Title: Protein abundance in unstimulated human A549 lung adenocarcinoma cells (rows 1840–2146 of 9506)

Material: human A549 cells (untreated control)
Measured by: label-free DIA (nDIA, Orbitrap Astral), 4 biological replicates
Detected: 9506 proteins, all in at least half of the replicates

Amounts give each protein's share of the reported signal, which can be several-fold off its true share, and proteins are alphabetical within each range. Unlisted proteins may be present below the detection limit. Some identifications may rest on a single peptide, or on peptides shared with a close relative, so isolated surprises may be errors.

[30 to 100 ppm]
ABHD10, Palmitoyl-protein thioesterase ABHD10, mitochondrial [Q9NUJ1]
ACAA1, 3-ketoacyl-CoA thiolase, peroxisomal [P09110]
ACAD9, Complex I assembly factor ACAD9, mitochondrial [Q9H845]
ACOX1, Peroxisomal acyl-coenzyme A oxidase 1 [Q15067]
ACSL5, Long-chain-fatty-acid--CoA ligase 5 [Q9ULC5]
ACTL6B, Actin-like protein 6B [O94805]
ADI1, Acireductone dioxygenase [Q9BV57]
AFG3L2, Mitochondrial inner membrane m-AAA protease component AFG3L2 [Q9Y4W6]
AKR7A2, Aflatoxin B1 aldehyde reductase member 2 [O43488]
ALDH3B1, Aldehyde dehydrogenase family 3 member B1 [P43353]
AP3S1, AP-3 complex subunit sigma-1 [Q92572]
APOO, MICOS complex subunit MIC26 [Q9BUR5]
ARHGEF1, Rho guanine nucleotide exchange factor 1 [Q92888]
ARHGEF6, Rho guanine nucleotide exchange factor 6 [Q15052]
ARL8A, ADP-ribosylation factor-like protein 8A [Q96BM9]
ARL8B, ADP-ribosylation factor-like protein 8B [Q9NVJ2]
ARMT1, Damage-control phosphatase ARMT1 [Q9H993]
ASAH1, Acid ceramidase [Q13510]
ATAD1, Outer mitochondrial transmembrane helix translocase [Q8NBU5]
ATP2B3, Plasma membrane calcium-transporting ATPase 3 [Q16720]
ATP6V0A1, V-type proton ATPase 116 kDa subunit a 1 [Q93050]
ATP6V1B1, V-type proton ATPase subunit B, kidney isoform [P15313]
AUP1, Lipid droplet-regulating VLDL assembly factor AUP1 [Q9Y679]
AURKC, Aurora kinase C [Q9UQB9]
BID, BH3-interacting domain death agonist [P55957]
BNIP1, Vesicle transport protein SEC20 [Q12981]
BROX, BRO1 domain-containing protein BROX [Q5VW32]
C12orf57, Protein C10 [Q99622]
CAP2, Adenylyl cyclase-associated protein 2 [P40123]
CASP3, Caspase-3 [P42574]
CCDC124, Coiled-coil domain-containing protein 124 [Q96CT7]
CD151, CD151 antigen [P48509]
CD59, CD59 glycoprotein [P13987]
CD63, CD63 antigen [P08962]
CDC73, Parafibromin [Q6P1J9]
CDK9, Cyclin-dependent kinase 9 [P50750]
CERS2, Ceramide synthase 2 [Q96G23]
CGGBP1, CGG triplet repeat-binding protein 1 [Q9UFW8]
CHD3, Chromodomain-helicase-DNA-binding protein 3 [Q12873]
CHP1, Calcineurin B homologous protein 1 [Q99653]
CHTOP, Chromatin target of PRMT1 protein [Q9Y3Y2]
CHURC1, Protein Churchill [Q8WUH1]
CLPTM1, Putative lipid scramblase CLPTM1 [O96005]
CMAS, N-acylneuraminate cytidylyltransferase [Q8NFW8]
COPS3, COP9 signalosome complex subunit 3 [Q9UNS2]
CSNK2A2, Casein kinase II subunit alpha' [P19784]
CTBP1, C-terminal-binding protein 1 [Q13363]
CTNNA2, Catenin alpha-2 [P26232]
CTSC, Dipeptidyl peptidase 1 [P53634]
CWF19L1, CWF19-like protein 1 [Q69YN2]
CZIB, CXXC motif containing zinc binding protein [Q9NWV4]
DCK, Deoxycytidine kinase [P27707]
DDAH1, N(G),N(G)-dimethylarginine dimethylaminohydrolase 1 [O94760]
DDAH2, Putative hydrolase DDAH2 [O95865]
DENR, Density-regulated protein [O43583]
DHX29, ATP-dependent RNA helicase DHX29 [Q7Z478]
DHX30, ATP-dependent RNA helicase DHX30 [Q7L2E3]
DIMT1, Dimethyladenosine transferase [Q9UNQ2]
DNMT1, DNA (cytosine-5)-methyltransferase 1 [P26358]
DNPEP, Aspartyl aminopeptidase [Q9ULA0]
DNPH1, 5-hydroxymethyl-dUMP N-hydrolase [O43598]
DPP9, Dipeptidyl peptidase 9 [Q86TI2]
DSG2, Desmoglein-2 [Q14126]
DTD1, D-aminoacyl-tRNA deacylase 1 [Q8TEA8]
ECHDC1, Ethylmalonyl-CoA decarboxylase [Q9NTX5]
ECI2, Enoyl-CoA delta isomerase 2 [O75521]
ECPAS, Proteasome adapter and scaffold protein ECM29 [Q5VYK3]
EIF2B3, Translation initiation factor eIF2B subunit gamma [Q9NR50]
ENO2, Gamma-enolase [P09104]
ENY2, Transcription and mRNA export factor ENY2 [Q9NPA8]
EPDR1, Mammalian ependymin-related protein 1 [Q9UM22]
ETHE1, Persulfide dioxygenase ETHE1, mitochondrial [O95571]
EXOC4, Exocyst complex component 4 [Q96A65]
EXOSC5, Exosome complex component RRP46 [Q9NQT4]
FAM133B, Protein FAM133B [Q5BKY9]
FAM136A, Protein FAM136A [Q96C01]
FAM162A, Protein FAM162A [Q96A26]
FERMT1, Fermitin family homolog 1 [Q9BQL6]
FERMT2, Fermitin family homolog 2 [Q96AC1]
FIP1L1, Pre-mRNA 3'-end-processing factor FIP1 [Q6UN15]
FIS1, Mitochondrial fission 1 protein [Q9Y3D6]
FLNC, Filamin-C [Q14315]
GALNT7, N-acetylgalactosaminyltransferase 7 [Q86SF2]
GAPVD1, GTPase-activating protein and VPS9 domain-containing protein 1 [Q14C86]
GATD3, Glutamine amidotransferase-like class 1 domain-containing protein 3, mitochondrial [P0DPI2]
GBF1, Golgi-specific brefeldin A-resistance guanine nucleotide exchange factor 1 [Q92538]
GCA, Grancalcin [P28676]
GEMIN5, Gem-associated protein 5 [Q8TEQ6]
GET4, Golgi to ER traffic protein 4 homolog [Q7L5D6]
GFPT2, Glutamine--fructose-6-phosphate aminotransferase [isomerizing] 2 [O94808]
GGT1, Glutathione hydrolase 1 proenzyme [P19440]
GMFB, Glia maturation factor beta [P60983]
GMPPB, Mannose-1-phosphate guanylyltransferase catalytic subunit beta [Q9Y5P6]
GNPNAT1, Glucosamine 6-phosphate N-acetyltransferase [Q96EK6]
GOLGA2, Golgin subfamily A member 2 [Q08379]
GTF2F2, General transcription factor IIF subunit 2 [P13984]
GTF2IRD2B, General transcription factor II-I repeat domain-containing protein 2B [Q6EKJ0]
HACD2, Very-long-chain (3R)-3-hydroxyacyl-CoA dehydratase 2 [Q6Y1H2]
HERC4, Probable E3 ubiquitin-protein ligase HERC4 [Q5GLZ8]
HGH1, Protein HGH1 homolog [Q9BTY7]
HMGCS1, Hydroxymethylglutaryl-CoA synthase, cytoplasmic [Q01581]
HMOX2, Heme oxygenase 2 [P30519]
HNRNPLL, Heterogeneous nuclear ribonucleoprotein L-like [Q8WVV9]
HPGD, 15-hydroxyprostaglandin dehydrogenase [NAD(+)] [P15428]
HSDL2, Hydroxysteroid dehydrogenase-like protein 2 [Q6YN16]
ILK, Scaffold protein ILK [Q13418]
ILKAP, Integrin-linked kinase-associated serine/threonine phosphatase 2C [Q9H0C8]
IMP4, U3 small nucleolar ribonucleoprotein protein IMP4 [Q96G21]
INF2, Inverted formin-2 [Q27J81]
INTS11, Integrator complex subunit 11 [Q5TA45]
ISOC2, Isochorismatase domain-containing protein 2 [Q96AB3]
IST1, IST1 homolog [P53990]
ISYNA1, Inositol-3-phosphate synthase 1 [Q9NPH2]
ITGAV, Integrin alpha-V [P06756]
ITGB5, Integrin beta-5 [P18084]
IWS1, Protein IWS1 homolog [Q96ST2]
JAGN1, Protein jagunal homolog 1 [Q8N5M9]
KYNU, Kynureninase [Q16719]
LAMB1, Laminin subunit beta-1 [P07942]
LAMTOR1, Ragulator complex protein LAMTOR1 [Q6IAA8]
LARP4, La-related protein 4 [Q71RC2]
LARP4B, La-related protein 4B [Q92615]
LAS1L, Ribosomal biogenesis protein LAS1L [Q9Y4W2]
LATS2, Serine/threonine-protein kinase LATS2 [Q9NRM7]
LMCD1, LIM and cysteine-rich domains protein 1 [Q9NZU5]
LOC102724159, Utp12 domain-containing protein [A0A0B4J2E5]
LPP, Lipoma-preferred partner [Q93052]
LRRFIP1, Leucine-rich repeat flightless-interacting protein 1 [Q32MZ4]
LRRFIP2, Leucine-rich repeat flightless-interacting protein 2 [Q9Y608]
LUC7L3, Luc7-like protein 3 [O95232]
LZIC, Protein LZIC [Q8WZA0]
MACROH2A2, Core histone macro-H2A.2 [Q9P0M6]
MANSC4, MANSC domain-containing protein 4 [A6NHS7]
MAP2K2, Dual specificity mitogen-activated protein kinase kinase 2 [P36507]
MAP4K4, Mitogen-activated protein kinase kinase kinase kinase 4 [O95819]
MFF, Mitochondrial fission factor [Q9GZY8]
MIEN1, Migration and invasion enhancer 1 [Q9BRT3]
MIX23, Protein MIX23 [Q4VC31]
MKKS, Alternative protein MKKS [Q9HB66]
MMGT1, ER membrane protein complex subunit 5 [Q8N4V1]
MRI1, Methylthioribose-1-phosphate isomerase [Q9BV20]
MRPL1, Large ribosomal subunit protein uL1m [Q9BYD6]
MRPL15, Large ribosomal subunit protein uL15m [Q9P015]
MRPL17, Large ribosomal subunit protein bL17m [Q9NRX2]
MRPL20, Large ribosomal subunit protein bL20m [Q9BYC9]
MRPL21, Large ribosomal subunit protein bL21m [Q7Z2W9]
MRPL24, Large ribosomal subunit protein uL24m [Q96A35]
MRPL27, Large ribosomal subunit protein bL27m [Q9P0M9]
MRPL3, Large ribosomal subunit protein uL3m [P09001]
MRPL33, Large ribosomal subunit protein bL33m [O75394]
MRPL37, Large ribosomal subunit protein mL37 [Q9BZE1]
MRPL39, Large ribosomal subunit protein mL39 [Q9NYK5]
MRPL4, Large ribosomal subunit protein uL4m [Q9BYD3]
MRPL43, Large ribosomal subunit protein mL43 [Q8N983]
MRPL46, Large ribosomal subunit protein mL46 [Q9H2W6]
MRPL47, Large ribosomal subunit protein uL29m [Q9HD33]
MRPS10, Small ribosomal subunit protein uS10m [P82664]
MRPS15, Small ribosomal subunit protein uS15m [P82914]
MRPS17, Small ribosomal subunit protein uS17m [Q9Y2R5]
MRPS28, Small ribosomal subunit protein bS1m [Q9Y2Q9]
MTPAP, Poly(A) RNA polymerase, mitochondrial [Q9NVV4]
MYO18A, Unconventional myosin-XVIIIa [Q92614]
MYO1E, Unconventional myosin-Ie [Q12965]
MYO1F, Unconventional myosin-If [O00160]
NAA25, N-alpha-acetyltransferase 25, NatB auxiliary subunit [Q14CX7]
NCBP2, Nuclear cap-binding protein subunit 2 [P52298]
NDUFAF2, NADH dehydrogenase [ubiquinone] 1 alpha subcomplex assembly factor 2 [Q8N183]
NDUFB3, NADH dehydrogenase [ubiquinone] 1 beta subcomplex subunit 3 [O43676]
NEDD4L, E3 ubiquitin-protein ligase NEDD4-like [Q96PU5]
NEK9, Serine/threonine-protein kinase Nek9 [Q8TD19]
NEMF, Ribosome quality control complex subunit NEMF [O60524]
NIF3L1, NIF3-like protein 1 [Q9GZT8]
NIPSNAP2, Protein NipSnap homolog 2 [O75323]
NMT2, Glycylpeptide N-tetradecanoyltransferase 2 [O60551]
NNMT, Nicotinamide N-methyltransferase [P40261]
NOC3L, Nucleolar complex protein 3 homolog [Q8WTT2]
NOL11, Nucleolar protein 11 [Q9H8H0]
NOL7, U3 small nucleolar RNA-associated protein NOL7 [Q9UMY1]
NQO2, Ribosyldihydronicotinamide dehydrogenase [quinone] [P16083]
NUCKS1, Nuclear ubiquitous casein and cyclin-dependent kinase substrate 1 [Q9H1E3]
NUFIP2, FMR1-interacting protein NUFIP2 [Q7Z417]
NUP153, Nuclear pore complex protein Nup153 [P49790]
NUP210, Nuclear pore membrane glycoprotein 210 [Q8TEM1]
NUP37, Nucleoporin Nup37 [Q8NFH4]
NUP43, Nucleoporin Nup43 [Q8NFH3]
NUP85, Nuclear pore complex protein Nup85 [Q9BW27]
NUP88, Nuclear pore complex protein Nup88 [Q99567]
OAS3, 2'-5'-oligoadenylate synthase 3 [Q9Y6K5]
OGT, UDP-N-acetylglucosamine--peptide N-acetylglucosaminyltransferase 110 kDa subunit [O15294]
OSBP, Oxysterol-binding protein 1 [P22059]
OSBP2, Oxysterol-binding protein 2 [Q969R2]
OXA1L, Mitochondrial inner membrane protein OXA1L [Q15070]
P3H1, Prolyl 3-hydroxylase 1 [Q32P28]
P4HA1, Prolyl 4-hydroxylase subunit alpha-1 [P13674]
PABPC4L, Polyadenylate-binding protein 4-like [P0CB38]
PAPOLA, Poly(A) polymerase alpha [P51003]
PARP4, Protein mono-ADP-ribosyltransferase PARP4 [Q9UKK3]
PARVA, Alpha-parvin [Q9NVD7]
PAWR, PRKC apoptosis WT1 regulator protein [Q96IZ0]
PAXBP1, PAX3- and PAX7-binding protein 1 [Q9Y5B6]
PC, Pyruvate carboxylase, mitochondrial [P11498]
PDS5A, Sister chromatid cohesion protein PDS5 homolog A [Q29RF7]
PGP, Glycerol-3-phosphate phosphatase [A6NDG6]
PITRM1, Presequence protease, mitochondrial [Q5JRX3]
PLOD3, Multifunctional procollagen lysine hydroxylase and glycosyltransferase LH3 [O60568]
PLPBP, Pyridoxal phosphate homeostasis protein [O94903]
PLS1, Plastin-1 [Q14651]
PMPCA, Mitochondrial-processing peptidase subunit alpha [Q10713]
POLA1, DNA polymerase alpha catalytic subunit [P09884]
POLD1, DNA polymerase delta catalytic subunit [P28340]
POMP, Proteasome maturation protein [Q9Y244]
POP1, Ribonucleases P/MRP protein subunit POP1 [Q99575]
PPCS, Phosphopantothenate--cysteine ligase [Q9HAB8]
PPIF, Peptidyl-prolyl cis-trans isomerase F, mitochondrial [P30405]
PPP1R10, Serine/threonine-protein phosphatase 1 regulatory subunit 10 [Q96QC0]
PPP2R5C, Serine/threonine-protein phosphatase 2A 56 kDa regulatory subunit gamma isoform [Q13362]
PPP4R1, Serine/threonine-protein phosphatase 4 regulatory subunit 1 [Q8TF05]
PPP5C, Serine/threonine-protein phosphatase 5 [P53041]
PRAF2, PRA1 family protein 2 [O60831]
PRIM2, DNA primase large subunit [P49643]
PRKAA1, 5'-AMP-activated protein kinase catalytic subunit alpha-1 [Q13131]
PRPF3, U4/U6 small nuclear ribonucleoprotein Prp3 [O43395]
PRPSAP2, Phosphoribosyl pyrophosphate synthase-associated protein 2 [O60256]
PSAP, Prosaposin [P07602]
PTGFRN, Prostaglandin F2 receptor negative regulator [Q9P2B2]
PTK2, Focal adhesion kinase 1 [Q05397]
PUS7, Pseudouridylate synthase 7 homolog [Q96PZ0]
PYCR2, Pyrroline-5-carboxylate reductase 2 [Q96C36]
QTRT1, Queuine tRNA-ribosyltransferase catalytic subunit 1 [Q9BXR0]
RAB8B, Ras-related protein Rab-8B [Q92930]
RABL6, Rab-like protein 6 [Q3YEC7]
RAI14, Ankycorbin [Q9P0K7]
RALB, Ras-related protein Ral-B [P11234]
RANBP2, E3 SUMO-protein ligase RanBP2 [P49792]
RBM28, RNA-binding protein 28 [Q9NW13]
RCL1, RNA 3'-terminal phosphate cyclase-like protein [Q9Y2P8]
RELA, Transcription factor p65 [Q04206]
RER1, Protein RER1 [O15258]
RETSAT, All-trans-retinol 13,14-reductase [Q6NUM9]
RFC3, Replication factor C subunit 3 [P40938]
RFC4, Replication factor C subunit 4 [P35249]
RGPD4, RanBP2-like and GRIP domain-containing protein 4 [Q7Z3J3]
RHOC, Rho-related GTP-binding protein RhoC [P08134]
RHOT2, Mitochondrial Rho GTPase 2 [Q8IXI1]
RPE, Ribulose-phosphate 3-epimerase [Q96AT9]
RPS6KA2, Ribosomal protein S6 kinase alpha-2 [Q15349]
RRP15, RRP15-like protein [Q9Y3B9]
RRP1B, Ribosomal RNA processing protein 1 homolog B [Q14684]
RRP9, U3 small nucleolar RNA-interacting protein 2 [O43818]
RTCA, RNA 3'-terminal phosphate cyclase [O00442]
RTF1, RNA polymerase-associated protein RTF1 homolog [Q92541]
SAP18, Histone deacetylase complex subunit SAP18 [O00422]
SAP30BP, SAP30-binding protein [Q9UHR5]
SCO1, Protein SCO1 homolog, mitochondrial [O75880]
SCRIB, Protein scribble homolog [Q14160]
SFXN3, Sideroflexin-3 [Q9BWM7]
SGPL1, Sphingosine-1-phosphate lyase 1 [O95470]
SHMT1, Serine hydroxymethyltransferase, cytosolic [P34896]
SLC22A3, Solute carrier family 22 member 3 [O75751]
SLC29A1, Equilibrative nucleoside transporter 1 [Q99808]
SMS, Spermine synthase [P52788]
SNTB2, Beta-2-syntrophin [Q13425]
SNW1, SNW domain-containing protein 1 [Q13573]
SNX27, Sorting nexin-27 [Q96L92]
SNX9, Sorting nexin-9 [Q9Y5X1]
SPTLC1, Serine palmitoyltransferase 1 [O15269]
SRRM1, Serine/arginine repetitive matrix protein 1 [Q8IYB3]
STAT3, Signal transducer and activator of transcription 3 [P40763]
STK26, Serine/threonine-protein kinase 26 [Q9P289]
STUB1, E3 ubiquitin-protein ligase CHIP [Q9UNE7]
SUCLA2, Succinate--CoA ligase [ADP-forming] subunit beta, mitochondrial [Q9P2R7]
SYAP1, Synapse-associated protein 1 [Q96A49]
TAPBP, Tapasin [O15533]
TBCD, Tubulin-specific chaperone D [Q9BTW9]
TIMM23, Mitochondrial import inner membrane translocase subunit Tim23 [O14925]
TKFC, Triokinase/FMN cyclase [Q3LXA3]
TMED4, Transmembrane emp24 domain-containing protein 4 [Q7Z7H5]
TMED5, Transmembrane emp24 domain-containing protein 5 [Q9Y3A6]
TMEM123, Porimin [Q8N131]
TMEM214, Transmembrane protein 214 [Q6NUQ4]
TMEM65, Transmembrane protein 65 [Q6PI78]
TOR1AIP2, Torsin-1A-interacting protein 2 [Q8NFQ8]
TPP1, Tripeptidyl-peptidase 1 [O14773]
TPP2, Tripeptidyl-peptidase 2 [P29144]
TSFM, Elongation factor Ts, mitochondrial [P43897]
TSG101, Tumor susceptibility gene 101 protein [Q99816]
TSNAX, Translin-associated protein X [Q99598]
TSR1, Pre-rRNA-processing protein TSR1 homolog [Q2NL82]
UAP1L1, UDP-N-acetylhexosamine pyrophosphorylase-like protein 1 [Q3KQV9]
UBE2D3, Ubiquitin-conjugating enzyme E2 D3 [P61077]
UBE2G1, Ubiquitin-conjugating enzyme E2 G1 [P62253]
UBFD1, Ubiquitin domain-containing protein UBFD1 [O14562]
UROD, Uroporphyrinogen decarboxylase [P06132]
USP9X, Ubiquitin carboxyl-terminal hydrolase 9X [Q93008]
UTP15, U3 small nucleolar RNA-associated protein 15 homolog [Q8TED0]
UTP18, U3 small nucleolar RNA-associated protein 18 homolog [Q9Y5J1]
VASP, Vasodilator-stimulated phosphoprotein [P50552]
VKORC1L1, Vitamin K epoxide reductase complex subunit 1-like protein 1 [Q8N0U8]
VTA1, Vacuolar protein sorting-associated protein VTA1 homolog [Q9NP79]
WDR11, WD repeat-containing protein 11 [Q9BZH6]
WDR3, WD repeat-containing protein 3 [Q9UNX4]
WDR36, WD repeat-containing protein 36 [Q8NI36]
WDR5, WD repeat-containing protein 5 [P61964]
YARS2, Tyrosine--tRNA ligase, mitochondrial [Q9Y2Z4]
YKT6, Synaptobrevin homolog YKT6 [O15498]
YLPM1, YLP motif-containing protein 1 [P49750]
ZMPSTE24, CAAX prenyl protease 1 homolog [O75844]